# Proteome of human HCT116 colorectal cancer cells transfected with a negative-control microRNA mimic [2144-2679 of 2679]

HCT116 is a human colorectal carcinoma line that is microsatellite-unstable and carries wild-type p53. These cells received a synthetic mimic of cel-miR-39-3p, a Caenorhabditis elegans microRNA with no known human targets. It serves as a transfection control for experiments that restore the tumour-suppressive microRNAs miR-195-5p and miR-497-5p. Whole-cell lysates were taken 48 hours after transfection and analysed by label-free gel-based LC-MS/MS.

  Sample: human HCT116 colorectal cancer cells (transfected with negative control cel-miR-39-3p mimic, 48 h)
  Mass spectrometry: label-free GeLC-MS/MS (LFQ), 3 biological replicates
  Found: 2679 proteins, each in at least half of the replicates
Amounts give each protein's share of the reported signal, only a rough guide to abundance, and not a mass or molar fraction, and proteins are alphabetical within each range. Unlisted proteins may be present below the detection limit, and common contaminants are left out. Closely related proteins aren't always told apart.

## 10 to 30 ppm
  ACBD3 Golgi resident protein GCP60
  ACSL1 Long-chain-fatty-acid--CoA ligase 1
  ADGRE5/ADGRE2 Adhesion G protein-coupled receptor E5
  ADPGK ADP-dependent glucokinase
  AGL Glycogen debranching enzyme
  ALDH16A1 Aldehyde dehydrogenase family 16 member A1
  ALG1 Chitobiosyldiphosphodolichol beta-mannosyltransferase
  ALG5 Dolichyl-phosphate beta-glucosyltransferase
  ALKBH5 RNA demethylase ALKBH5
  ANKHD1 Ankyrin repeat and KH domain-containing protein 1
  ANLN Anillin
  AP2A2 AP-2 complex subunit alpha-2
  AP3S1 AP-3 complex subunit sigma-1
  APLP2 Amyloid beta precursor like protein 2
  APPL1 DCC-interacting protein 13-alpha
  ARF5 ADP-ribosylation factor 5
  ARF6 ADP-ribosylation factor 6
  ARHGEF16 Rho guanine nucleotide exchange factor 16
  ARID2 AT-rich interactive domain-containing protein 2
  ARL6IP4 ADP-ribosylation factor-like protein 6-interacting protein 4
  ARPC1A Actin-related protein 2/3 complex subunit 1A
  ARPC5 Actin-related protein 2/3 complex subunit 5
  ASF1A Histone chaperone ASF1A
  ATAD3B ATPase family AAA domain-containing protein 3B
  ATG5 Autophagy protein 5
  ATP1B1 Sodium/potassium-transporting ATPase subunit beta-1
  ATP6V1C1 V-type proton ATPase subunit C 1
  ATP6V1D V-type proton ATPase subunit D
  ATP6V1H V-type proton ATPase subunit H
  ATRX Transcriptional regulator ATRX
  BAZ2A Bromodomain adjacent to zinc finger domain protein 2A
  BIN1 Myc box-dependent-interacting protein 1
  BMI1/PCGF2 Polycomb complex protein BMI-1
  BRCC3 Lys-63-specific deubiquitinase BRCC36
  BRD4 Bromodomain-containing protein 4
  BRI3BP BRI3-binding protein
  BTAF1 TATA-binding protein-associated factor 172
  BUB1B Mitotic checkpoint serine/threonine-protein kinase BUB1 beta
  BUD23 18S rRNA (guanine-N(7))-methyltransferase
  C11orf54 Ester hydrolase C11orf54
  CAMK2D Calcium/calmodulin-dependent protein kinase type II subunit delta
  CAMK2G Calcium/calmodulin-dependent protein kinase type II subunit gamma
  CAP2 Adenylyl cyclase-associated protein 2
  CASP3 Caspase-3
  CC2D1A Coiled-coil and C2 domain-containing protein 1A
  CCNK Cyclin-K
  CCNT1 Cyclin-T1
  CDC123 Translation initiation factor eIF2 assembly protein
  CDC23 Cell division cycle protein 23 homolog
  CDC34 Ubiquitin-conjugating enzyme E2 R1
  CDC42BPB Serine/threonine-protein kinase MRCK beta
  CDCP1 CUB domain-containing protein 1
  CDK5 Cyclin-dependent kinase 5
  CENPV Centromere protein V
  CEP170/CEP170P1 Centrosomal protein of 170 kDa
  CETN2/CETN1 Centrin-2
  CHMP4A Charged multivesicular body protein 4a
  CLIC4 Chloride intracellular channel protein 4
  CLTB Clathrin light chain B
  CLU Clusterin
  CMAS N-acylneuraminate cytidylyltransferase
  CMTR1 Cap-specific mRNA (nucleoside-2'-O-)-methyltransferase 1
  CNOT2 CCR4-NOT transcription complex subunit 2
  COPG2 Coatomer subunit gamma-2
  COX20 Cytochrome c oxidase assembly protein COX20, mitochondrial
  CPT2 Carnitine O-palmitoyltransferase 2, mitochondrial
  CREBBP CREB-binding protein
  CTSA Lysosomal protective protein
  CUTC Copper homeostasis protein cutC homolog
  CXADR Coxsackievirus and adenovirus receptor
  DBR1 Lariat debranching enzyme
  DBT Lipoamide acyltransferase component of branched-chain alpha-keto acid dehydrogenase complex, mitochondrial
  DCP1A mRNA-decapping enzyme 1A
  DCTD Deoxycytidylate deaminase
  DDX49 Probable ATP-dependent RNA helicase DDX49
  DDX51 ATP-dependent RNA helicase DDX51
  DNAJB6/DNAJB3/DNAJB8/… DnaJ homolog subfamily B member 6
  DNAJC11 DnaJ homolog subfamily C member 11
  DNAJC13 DnaJ homolog subfamily C member 13
  DPYSL5 Dihydropyrimidinase-related protein 5
  EED Polycomb protein EED
  EEF1E1 Eukaryotic translation elongation factor 1 epsilon-1
  EEFSEC Selenocysteine-specific elongation factor
  EFL1 Elongation factor-like GTPase 1
  EGFR/ERBB2 Epidermal growth factor receptor
  EPS15L1 Epidermal growth factor receptor substrate 15-like 1
  ERCC3 General transcription and DNA repair factor IIH helicase/translocase subunit XPB
  ERGIC1 Endoplasmic reticulum-Golgi intermediate compartment protein 1
  ERGIC3 Endoplasmic reticulum-Golgi intermediate compartment protein 3
  EXOSC3 Exosome complex component RRP40
  FAH Fumarylacetoacetase
  FAHD1 Oxaloacetate tautomerase FAHD1, mitochondrial
  FAHD2A/FAHD2B Oxaloacetate tautomerase FAHD2A, mitochondrial
  FAM114A2 Protein FAM114A2
  FAM91A1/LINC00869 Protein FAM91A1
  FAR1 Fatty acyl-CoA reductase 1
  FASTKD2 FAST kinase domain-containing protein 2, mitochondrial
  FERMT1 Fermitin family homolog 1
  GID8 Glucose-induced degradation protein 8 homolog
  GIT1 ARF GTPase-activating protein GIT1
  GIT2 ARF GTPase-activating protein GIT2
  GMPPA Mannose-1-phosphate guanylyltransferase regulatory subunit alpha
  GOLGA2 Golgin subfamily A member 2
  GOLM1 Golgi membrane protein 1
  GPN1 GPN-loop GTPase 1
  GSK3B Glycogen synthase kinase-3 beta
  GSN Gelsolin
  GTF2E1 General transcription factor IIE subunit 1
  GTF2E2 Transcription initiation factor IIE subunit beta
  GYS1 Glycogen [starch] synthase, muscle
  HAGH Hydroxyacylglutathione hydrolase, mitochondrial
  HEXIM1 Protein HEXIM1
  HINT2 Adenosine 5'-monophosphoramidase HINT2
  HPCAL1/HPCA/NCALD Hippocalcin-like protein 1
  HSDL1 Inactive hydroxysteroid dehydrogenase-like protein 1
  IGF2BP1 Insulin-like growth factor 2 mRNA-binding protein 1
  IRF2BP1 Interferon regulatory factor 2-binding protein 1
  KEAP1 Kelch-like ECH-associated protein 1
  KGD4 Alpha-ketoglutarate dehydrogenase component 4
  KIFC1 Kinesin-like protein KIFC1
  L2HGDH L-2-hydroxyglutarate dehydrogenase, mitochondrial
  LAMTOR1 Ragulator complex protein LAMTOR1
  LARS2 Leucine--tRNA ligase, mitochondrial
  LAS1L Ribosomal biogenesis protein LAS1L
  LCLAT1 Lysocardiolipin acyltransferase 1
  LIMS1/LIMS3/LIMS4/… LIM and senescent cell antigen-like-containing domain protein 1
  LRCH3 DISP complex protein LRCH3
  LRRC40 Leucine-rich repeat-containing protein 40
  LSM2 U6 snRNA-associated Sm-like protein LSm2
  LSS Lanosterol synthase
  MAEA E3 ubiquitin-protein transferase MAEA
  MAP1LC3B/MAP1LC3B2 Microtubule-associated protein 1 light chain 3 beta
  MAPT Microtubule-associated protein tau
  MARK3 MAP/microtubule affinity-regulating kinase 3
  MAVS Mitochondrial antiviral-signaling protein
  MAZ Myc-associated zinc finger protein
  MCAT Malonyl-CoA-acyl carrier protein transacylase, mitochondrial
  MCU Calcium uniporter protein, mitochondrial
  MED15 Mediator of RNA polymerase II transcription subunit 15
  METTL15 12S rRNA N(4)-cytidine methyltransferase METTL15
  MGST1 Microsomal glutathione S-transferase 1
  MLKL Mixed lineage kinase domain-like protein
  MORF4L2 Mortality factor 4-like protein 2
  MRE11 Double-strand break repair protein MRE11
  MRPL13 Large ribosomal subunit protein uL13m
  MRPL16 Large ribosomal subunit protein uL16m
  MRPL18 Large ribosomal subunit protein uL18m
  MRPL40 Large ribosomal subunit protein mL40
  MRPL41 Large ribosomal subunit protein mL41
  MRPL43 Large ribosomal subunit protein mL43
  MRPL44 Large ribosomal subunit protein mL44
  MRPL47 Large ribosomal subunit protein uL29m
  MRPL48 Large ribosomal subunit protein mL48
  MRPL49 Large ribosomal subunit protein mL49
  MRPL50 Large ribosomal subunit protein mL50
  MRPL58 Large ribosomal subunit protein mL62
  MRPS17 Small ribosomal subunit protein uS17m
  MRPS2 Small ribosomal subunit protein uS2m
  MRPS25 Small ribosomal subunit protein mS25
  MRPS26 Small ribosomal subunit protein mS26
  MRPS31 Small ribosomal subunit protein mS31
  MRPS6 Small ribosomal subunit protein bS6m
  MT-ATP8 ATP synthase F(0) complex subunit 8
  MTA1 Metastasis-associated protein MTA1
  MYCBP c-Myc-binding protein
  MYDGF Myeloid-derived growth factor
  NAGK N-acetyl-D-glucosamine kinase
  NAPG Gamma-soluble NSF attachment protein
  NCBP2 Nuclear cap-binding protein subunit 2
  NCBP3 Nuclear cap-binding protein subunit 3
  NCDN Neurochondrin
  NCEH1 Neutral cholesterol ester hydrolase 1
  NCSTN Nicastrin
  NDRG3 Protein NDRG3
  NDUFA7 NADH dehydrogenase [ubiquinone] 1 alpha subcomplex subunit 7
  NDUFB6 NADH dehydrogenase [ubiquinone] 1 beta subcomplex subunit 6
  NDUFB8 NADH dehydrogenase [ubiquinone] 1 beta subcomplex subunit 8, mitochondrial
  NDUFS5 NADH dehydrogenase [ubiquinone] iron-sulfur protein 5
  NDUFS6 NADH dehydrogenase [ubiquinone] iron-sulfur protein 6, mitochondrial
  NDUFV3 NADH dehydrogenase [ubiquinone] flavoprotein 3, mitochondrial
  NECAP2 Adaptin ear-binding coat-associated protein 2
  NELFE Negative elongation factor E
  NFKB2 Nuclear factor NF-kappa-B p100 subunit
  NHLRC2 NHL repeat-containing protein 2
  NHSL3 NHS-like protein 3
  NIPSNAP2 Protein NipSnap homolog 2
  NOP9 Nucleolar protein 9
  NPC2 NPC intracellular cholesterol transporter 2
  NPW Neuropeptide W
  NUCKS1 Nuclear ubiquitous casein and cyclin-dependent kinase substrate 1
  NUDT1 Oxidized purine nucleoside triphosphate hydrolase
  NXN Nucleoredoxin
  OCIAD2 OCIA domain-containing protein 2
  OSBPL9 Oxysterol-binding protein-related protein 9
  OTUD6B Deubiquitinase OTUD6B
  OXSR1 Serine/threonine-protein kinase OSR1
  PAK1 Serine/threonine-protein kinase PAK 1
  PAK4 Serine/threonine-protein kinase PAK 4
  PAPOLA/PAPOLB Poly(A) polymerase alpha
  PAPSS2 Bifunctional 3'-phosphoadenosine 5'-phosphosulfate synthase 2
  PARVA Alpha-parvin
  PAWR PRKC apoptosis WT1 regulator protein
  PCK2/PCK1 Phosphoenolpyruvate carboxykinase [GTP], mitochondrial
  PCLAF PCNA-associated factor
  PCYT2 Ethanolamine-phosphate cytidylyltransferase
  PDHX Pyruvate dehydrogenase protein X component, mitochondrial
  PDIA5 Protein disulfide-isomerase A5
  PFDN4 Prefoldin subunit 4
  PHC2 Polyhomeotic-like protein 2
  PHIP PH-interacting protein
  PHPT1 14 kDa phosphohistidine phosphatase
  PICALM Phosphatidylinositol-binding clathrin assembly protein
  PIN1 Peptidyl-prolyl cis-trans isomerase NIMA-interacting 1
  PINX1/SOX7 PIN2/TERF1-interacting telomerase inhibitor 1
  PIP4K2C Phosphatidylinositol 5-phosphate 4-kinase type-2 gamma
  PLXNB2 Plexin-B2
  PMVK Phosphomevalonate kinase
  POLD1 DNA polymerase delta catalytic subunit
  POLR1E DNA-directed RNA polymerase I subunit RPA49
  POLR2E DNA-directed RNA polymerases I, II, and III subunit RPABC1
  POMK Protein O-mannose kinase
  POMP Proteasome maturation protein
  PPCS Phosphopantothenate--cysteine ligase
  PPM1B Protein phosphatase 1B
  PPP1R18 Phostensin
  PPP1R7 Protein phosphatase 1 regulatory subunit 7
  PRCP Lysosomal Pro-X carboxypeptidase
  PREB Guanine nucleotide-exchange factor SEC12
  PREPL Prolyl endopeptidase-like
  PROCR Endothelial protein C receptor
  PRPF39 Pre-mRNA-processing factor 39
  PSME4 Proteasome activator complex subunit 4
  PSPH Phosphoserine phosphatase
  PTGR1 Prostaglandin reductase 1
  PUS1 Pseudouridylate synthase 1 homolog
  PVR Poliovirus receptor
  QRICH1 Transcriptional regulator QRICH1
  QSOX2 Sulfhydryl oxidase 2
  RAB5A Ras-related protein Rab-5A
  RAB8B Ras-related protein Rab-8B
  RABL6 Rab-like protein 6
  RALB Ras-related protein Ral-B
  RANBP9 Ran-binding protein 9
  RBM6 RNA-binding protein 6
  RBP1 Retinol-binding protein 1
  RDH13 Retinol dehydrogenase 13
  REXO4 RNA exonuclease 4
  RFC1 Replication factor C subunit 1
  RHEB GTP-binding protein Rheb
  RING1 E3 ubiquitin-protein ligase RING1
  RIOK2 Serine/threonine-protein kinase RIO2
  RLIG1 RNA ligase 1
  ROCK2 Rho-associated protein kinase 2
  RPRD1A Regulation of nuclear pre-mRNA domain-containing protein 1A
  RPRD2 Regulation of nuclear pre-mRNA domain-containing protein 2
  RPUSD2 Pseudouridylate synthase RPUSD2
  RTF1 RNA polymerase-associated protein RTF1 homolog
  SAP30BP SAP30-binding protein
  SCARB2 Lysosome membrane protein 2
  SCD5 Stearoyl-CoA desaturase 5
  SCO2 Protein SCO2 homolog, mitochondrial
  SEC24B Protein transport protein Sec24B
  SEC62 Translocation protein SEC62
  SEPTIN8 Septin-8
  SFXN3 Sideroflexin-3
  SH3PXD2B SH3 and PX domain-containing protein 2B
  SLC25A1 Tricarboxylate transport protein, mitochondrial
  SLC35B2 Adenosine 3'-phospho 5'-phosphosulfate transporter 1
  SMARCB1 SWI/SNF-related matrix-associated actin-dependent regulator of chromatin subfamily B member 1
  SMARCD1 SWI/SNF-related matrix-associated actin-dependent regulator of chromatin subfamily D member 1
  SMG8 Nonsense-mediated mRNA decay factor SMG8
  SMG9 Nonsense-mediated mRNA decay factor SMG9
  SMNDC1 Survival of motor neuron-related-splicing factor 30
  SMURF2 E3 ubiquitin-protein ligase SMURF2
  SMYD5 Protein-lysine N-trimethyltransferase SMYD5
  SNAP23 Synaptosomal-associated protein 23
  SNAP29 Synaptosomal-associated protein 29
  SNX12 Sorting nexin-12
  SNX5 Sorting nexin-5
  SNX9 Sorting nexin-9
  SPCS3 Signal peptidase complex subunit 3
  SPINT1 Kunitz-type protease inhibitor 1
  SPTLC2 Serine palmitoyltransferase 2
  SPTY2D1 Protein SPT2 homolog
  SRA1 Steroid receptor RNA activator 1
  SRBD1 S1 RNA-binding domain-containing protein 1
  SRFBP1 Serum response factor-binding protein 1
  STX12 Syntaxin-12
  STX18 Syntaxin-18
  STXBP2 Syntaxin-binding protein 2
  STXBP3 Syntaxin-binding protein 3
  TBK1/IKBKE Serine/threonine-protein kinase TBK1
  THOC3 THO complex subunit 3
  THOC5 THO complex subunit 5
  THOC6 THO complex subunit 6
  THYN1 Thymocyte nuclear protein 1
  TIMELESS Protein timeless homolog
  TMED2 Transmembrane emp24 domain-containing protein 2
  TNKS1BP1 182 kDa tankyrase-1-binding protein
  TRIM33 E3 ubiquitin-protein ligase TRIM33
  TRIM72 Tripartite motif-containing protein 72
  TRIP10 Cdc42-interacting protein 4
  TRIR Telomerase RNA component interacting RNase
  TRMT1 tRNA (guanine(26)-N(2))-dimethyltransferase
  TRMT6 tRNA (adenine(58)-N(1))-methyltransferase non-catalytic subunit TRM6
  TRNT1 CCA tRNA nucleotidyltransferase 1, mitochondrial
  TSEN34 tRNA-splicing endonuclease subunit Sen34
  TTC27 Tetratricopeptide repeat protein 27
  TTC9C Tetratricopeptide repeat protein 9C
  TUT1 Speckle targeted PIP5K1A-regulated poly(A) polymerase
  TXN2 Thioredoxin, mitochondrial
  UBA5 Ubiquitin-like modifier-activating enzyme 5
  UBE2A Ubiquitin-conjugating enzyme E2 A
  UBE2C Ubiquitin-conjugating enzyme E2 C
  UBE2E2/UBE2E3/UBE2E1 Ubiquitin-conjugating enzyme E2 E2
  UBE3A Ubiquitin-protein ligase E3A
  UBL4A Ubiquitin-like protein 4A
  UBQLN4 Ubiquilin-4
  UBXN4 UBX domain-containing protein 4
  UBXN7 UBX domain-containing protein 7
  UPF3B Regulator of nonsense transcripts 3B
  URB1 Nucleolar pre-ribosomal-associated protein 1
  USP15 Ubiquitin carboxyl-terminal hydrolase 15
  USP19 Ubiquitin carboxyl-terminal hydrolase 19
  USP36 Ubiquitin carboxyl-terminal hydrolase 36
  UTP11 Probable U3 small nucleolar RNA-associated protein 11
  UTP25 U3 small nucleolar RNA-associated protein 25 homolog
  UTP3 Something about silencing protein 10
  VCPIP1 Deubiquitinating protein VCPIP1
  VWA8 von Willebrand factor A domain-containing protein 8
  WDR33 pre-mRNA 3' end processing protein WDR33
  WDR6 tRNA (34-2'-O)-methyltransferase regulator WDR6
  WLS Protein wntless homolog
  WTAP Pre-mRNA-splicing regulator WTAP
  YY1/ZFP42 Transcriptional repressor protein YY1
  ZC3HC1 Zinc finger C3HC-type protein 1
  ZFAND1 AN1-type zinc finger protein 1
  ZFAND5 AN1-type zinc finger protein 5
  ZFP91 E3 ubiquitin-protein ligase ZFP91
  ZFPL1 Zinc finger protein-like 1
  ZNF512 Zinc finger protein 512
  ZNF787 Zinc finger protein 787
  ZRANB2 Zinc finger Ran-binding domain-containing protein 2
  ZW10 Centromere/kinetochore protein zw10 homolog

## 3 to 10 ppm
  ABRACL Costars family protein ABRACL
  ACAP2 Arf-GAP with coiled-coil, ANK repeat and PH domain-containing protein 2
  ADAM9 Disintegrin and metalloproteinase domain-containing protein 9
  AKAP17A A-kinase anchor protein 17A
  AKT1 RAC-alpha serine/threonine-protein kinase
  AMPD2 AMP deaminase 2
  ANAPC1 Anaphase-promoting complex subunit 1
  ANKFY1 Rabankyrin-5
  ANKRD17 Ankyrin repeat domain-containing protein 17
  APP Amyloid-beta precursor protein
  ARFGAP2 ADP-ribosylation factor GTPase-activating protein 2
  ARHGAP35 Rho GTPase-activating protein 35
  ARRB1 Beta-arrestin-1
  ARRB2 Beta-arrestin-2
  ASCC2 Activating signal cointegrator 1 complex subunit 2
  ASPSCR1 Tether containing UBX domain for GLUT4
  ATG16L1 Autophagy-related protein 16-1
  ATP2C1 Calcium-transporting ATPase type 2C member 1
  ATP6V1G1/ATP6V1G2 V-type proton ATPase subunit G 1
  BCAP29 B-cell receptor-associated protein 29
  BCKDHA 2-oxoisovalerate dehydrogenase subunit alpha, mitochondrial
  BRAT1 Integrator complex assembly factor BRAT1
  BRD2 Bromodomain-containing protein 2
  C12orf57 Protein C10
  CDC27 Cell division cycle protein 27 homolog
  CDCA3 Cell division cycle-associated protein 3
  CDK12 Cyclin-dependent kinase 12
  CHCHD6 MICOS complex subunit MIC25
  CHD2 Chromodomain-helicase-DNA-binding protein 2
  CHLSN Protein cholesin
  CHUK Inhibitor of nuclear factor kappa-B kinase subunit alpha
  CKAP2 Cytoskeleton-associated protein 2
  CLN5 Bis(monoacylglycero)phosphate synthase CLN5
  CNOT10 CCR4-NOT transcription complex subunit 10
  CNOT11 CCR4-NOT transcription complex subunit 11
  COQ6 Ubiquinone biosynthesis monooxygenase COQ6, mitochondrial
  CORO1A Coronin-1A
  CRIP1 Cysteine-rich protein 1
  CTU1 Cytoplasmic tRNA 2-thiolation protein 1
  CTU2 Cytoplasmic tRNA 2-thiolation protein 2
  CUL5 Cullin-5
  CWC22 Pre-mRNA-splicing factor CWC22 homolog
  CWC25 Pre-mRNA-splicing factor CWC25 homolog
  DERA Deoxyribose-phosphate aldolase
  DHRS4/DHRS4L2/DHRS4L1 Dehydrogenase/reductase SDR family member 4
  DIDO1 Death-inducer obliterator 1
  DIP2B/DIP2A Disco-interacting protein 2 homolog B
  DLGAP4 Disks large-associated protein 4
  DNAJB14 DnaJ homolog subfamily B member 14
  DNAJC5 DnaJ homolog subfamily C member 5
  DPM3 Dolichol-phosphate mannosyltransferase subunit 3
  DYNLRB1/DYNLRB2 Dynein light chain roadblock-type 1
  EIF2D Eukaryotic translation initiation factor 2D
  ENOSF1 Mitochondrial enolase superfamily member 1
  EPB41 Protein 4.1
  ERCC2 General transcription and DNA repair factor IIH helicase subunit XPD
  EXOC1 Exocyst complex component 1
  EXOC5 Exocyst complex component 5
  FAM241A Uncharacterized protein FAM241A
  FAM83H Protein FAM83H
  FHL2 Four and a half LIM domains protein 2
  FLYWCH2/FLYWCH1 FLYWCH family member 2
  FNTA Protein farnesyltransferase/geranylgeranyltransferase type-1 subunit alpha
  GABARAPL2 Gamma-aminobutyric acid receptor-associated protein-like 2
  GABPA GA-binding protein alpha chain
  GINS1 DNA replication complex GINS protein PSF1
  GLMN Glomulin
  GNE Bifunctional UDP-N-acetylglucosamine 2-epimerase/N-acetylmannosamine kinase
  GSDMD Gasdermin-D
  GTF3C2 General transcription factor 3C polypeptide 2
  HCCS Holocytochrome c-type synthase
  HEATR6 HEAT repeat-containing protein 6
  HMGA2 High mobility group protein HMGI-C
  HMGN2/HMGN3 Non-histone chromosomal protein HMG-17
  HSF1 Heat shock factor protein 1
  INTS3 Integrator complex subunit 3
  IPO8 Importin-8
  IRGQ Immunity-related GTPase family Q protein
  ITGA3 Integrin alpha-3
  KIF3A Kinesin-like protein KIF3A
  KLHDC4 Kelch domain-containing protein 4
  LPCAT2 Lysophosphatidylcholine acyltransferase 2
  LRRFIP2 Leucine-rich repeat flightless-interacting protein 2
  MALSU1 Mitochondrial assembly of ribosomal large subunit protein 1
  MAP2K7 Dual specificity mitogen-activated protein kinase kinase 7
  MARK2 Serine/threonine-protein kinase MARK2
  MKLN1 Muskelin
  MPHOSPH8 M-phase phosphoprotein 8
  MRTFB Myocardin-related transcription factor B
  MSTO1 Protein misato homolog 1
  MTOR Serine/threonine-protein kinase mTOR
  NCOA4 Nuclear receptor coactivator 4
  NDUFB5 NADH dehydrogenase [ubiquinone] 1 beta subcomplex subunit 5, mitochondrial
  NEMF Ribosome quality control complex subunit NEMF
  NOL8 Nucleolar protein 8
  NPTN Neuroplastin
  NTPCR Cancer-related nucleoside-triphosphatase
  NUB1 NEDD8 ultimate buster 1
  OSBPL11 Oxysterol-binding protein-related protein 11
  OSBPL3 Oxysterol-binding protein-related protein 3
  OTUD4 OTU domain-containing protein 4
  OXSM 3-oxoacyl-[acyl-carrier-protein] synthase, mitochondrial
  PARD3 Partitioning defective 3 homolog
  PBRM1 Protein polybromo-1
  PEA15 Astrocytic phosphoprotein PEA-15
  PI4K2A Phosphatidylinositol 4-kinase type 2-alpha
  PIP4K2A Phosphatidylinositol 5-phosphate 4-kinase type-2 alpha
  PKN2 Serine/threonine-protein kinase N2
  PKP3 Plakophilin-3
  PLCG2 1-phosphatidylinositol 4,5-bisphosphate phosphodiesterase gamma-2
  PPFIA1 Liprin-alpha-1
  PPIP5K2 Inositol hexakisphosphate and diphosphoinositol-pentakisphosphate kinase 2
  PRORP Mitochondrial ribonuclease P catalytic subunit
  PRPF38B Pre-mRNA-splicing factor 38B
  PSME3IP1 PSME3-interacting protein
  PTDSS1 Phosphatidylserine synthase 1
  PTPN12 Tyrosine-protein phosphatase non-receptor type 12
  PTPN2 Tyrosine-protein phosphatase non-receptor type 2
  PTRHD1 Putative peptidyl-tRNA hydrolase PTRHD1
  RAB4A/RAB4B Ras-related protein Rab-4A
  RBM34 RNA-binding protein 34
  RBM42 RNA-binding protein 42
  RBX1 E3 ubiquitin-protein ligase RBX1
  RMDN3 Regulator of microtubule dynamics protein 3
  RNASEH2B Ribonuclease H2 subunit B
  RP2 Protein XRP2
  RPS6KA4 Ribosomal protein S6 kinase alpha-4
  RTCA RNA 3'-terminal phosphate cyclase
  RXRB/RXRA/RXRG Retinoic acid receptor RXR-beta
  S100A16 Protein S100-A16
  SCAF11 Protein SCAF11
  SCRIB Protein scribble homolog
  SEC24D Protein transport protein Sec24D
  SELENOI Ethanolaminephosphotransferase 1
  SHC1/SHC2 SHC-transforming protein 1
  SLC20A1 Sodium-dependent phosphate transporter 1
  SLC25A4 ADP/ATP translocase 1
  SMARCAD1 SWI/SNF-related matrix-associated actin-dependent regulator of chromatin subfamily A containing DEAD/H box 1
  SMN1 Survival motor neuron protein
  SMTN Smoothelin
  SP100/SP140L Nuclear autoantigen Sp-100
  SPAST Spastin
  SPTBN2 Spectrin beta chain, non-erythrocytic 2
  SRSF8 Serine/arginine-rich splicing factor 8
  STK10 Serine/threonine-protein kinase 10
  STRBP Spermatid perinuclear RNA-binding protein
  STX5 Syntaxin-5
  SYNJ2BP Synaptojanin-2-binding protein
  TAF6 Transcription initiation factor TFIID subunit 6
  TENT4B Terminal nucleotidyltransferase 4B
  TGOLN2 Trans-Golgi network integral membrane protein 2
  THUMPD3 tRNA (guanine(6)-N(2))-methyltransferase THUMP3
  TIMM13 Mitochondrial import inner membrane translocase subunit Tim13
  TJP2 Tight junction protein 2
  TM9SF3 Transmembrane 9 superfamily member 3
  TMBIM6 Bax inhibitor 1
  TMEM70 Transmembrane protein 70, mitochondrial
  TMUB1 Transmembrane and ubiquitin-like domain-containing protein 1
  TNFRSF10A Tumor necrosis factor receptor superfamily member 10A
  TNS3/TNS2/TNS1 Tensin-3
  TPMT Thiopurine S-methyltransferase
  TRIM65 E3 ubiquitin-protein ligase TRIM65
  TRIOBP TRIO and F-actin-binding protein
  TRMT5 tRNA (guanine(37)-N(1))-methyltransferase
  TTF2 Transcription termination factor 2
  TTI2 TELO2-interacting protein 2
  UAP1L1 UDP-N-acetylhexosamine pyrophosphorylase-like protein 1
  UBE2H Ubiquitin-conjugating enzyme E2 H
  UBE4A Ubiquitin conjugation factor E4 A
  UBQLN2 Ubiquilin-2
  UPF2 Regulator of nonsense transcripts 2
  URB2 Unhealthy ribosome biogenesis protein 2 homolog
  USP3 Ubiquitin carboxyl-terminal hydrolase 3
  VAMP7 Vesicle-associated membrane protein 7
  VAV2 Guanine nucleotide exchange factor VAV2
  VIRMA Protein virilizer homolog
  VPS18 Vacuolar protein sorting-associated protein 18 homolog
  VPS53 Vacuolar protein sorting-associated protein 53 homolog
  VRK2 Serine/threonine-protein kinase VRK2
  WFS1 Wolframin
  XPC DNA repair protein complementing XP-C cells
  ZC3H13 Zinc finger CCCH domain-containing protein 13
  ZC3H4 Zinc finger CCCH domain-containing protein 4
  ZC3HAV1L Zinc finger CCCH-type antiviral protein 1-like

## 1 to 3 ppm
  BRD1 Bromodomain-containing protein 1
  EXOC8 Exocyst complex component 8
  NSD3 Histone-lysine N-methyltransferase NSD3
  RPAP1 RNA polymerase II-associated protein 1
  TRAF2 TNF receptor-associated factor 2
  TTYH3 Protein tweety homolog 3
  USP48 Ubiquitin carboxyl-terminal hydrolase 48

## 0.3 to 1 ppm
  SIPA1L1 Signal-induced proliferation-associated 1-like protein 1